== PE O-18:1_20:2 ==

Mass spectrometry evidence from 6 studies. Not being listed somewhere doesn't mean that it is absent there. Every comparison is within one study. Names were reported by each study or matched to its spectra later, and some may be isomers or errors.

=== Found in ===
- 1771 cells (Canis lupus familiaris)	1 study
- Abram cells (Canis lupus familiaris)	1 study
- Angus cells (Canis lupus familiaris)	1 study
- Bliley cells (Canis lupus familiaris)	1 study
- C2 cells (Canis lupus familiaris)	1 study
- CML10C2 cells (Canis lupus familiaris)	1 study
- CML6M cells (Canis lupus familiaris)	1 study
- CMT12 cells (Canis lupus familiaris)	1 study
- CMT27 cells (Canis lupus familiaris)	1 study
- CTAC cells (Canis lupus familiaris)	1 study
- Cindy-HSA cells (Canis lupus familiaris)	1 study
- D17 cells (Canis lupus familiaris)	1 study
- DH82 cells (Canis lupus familiaris)	1 study
- Den-HSA cells (Canis lupus familiaris)	1 study
- Gracie cells (Canis lupus familiaris)	1 study
- HMPOS cells (Canis lupus familiaris)	1 study
- Jones cells (Canis lupus familiaris)	1 study
- McKinley cells (Canis lupus familiaris)	1 study
- Moresco cells (Canis lupus familiaris)	1 study
- Nike cells (Canis lupus familiaris)	1 study
- OS24 cells (Canis lupus familiaris)	1 study
- OSA8 cells (Canis lupus familiaris)	1 study
- PARKS cells (Canis lupus familiaris)	1 study
- SB cells (Canis lupus familiaris)	1 study
- STSA-1 cells (Canis lupus familiaris)	1 study
- Tyler1 cells (Canis lupus familiaris)	1 study
- Tyler2 cells (Canis lupus familiaris)	1 study
- Yamane cells (Canis lupus familiaris)	1 study
- whole body (Haemonchus contortus)	1 study
- tongue (Homo sapiens)	1 study
- blood (Homo sapiens)	1 study
- RCC4 cells (Homo sapiens)	1 study
- optic tectum (Xenopus laevis)	1 study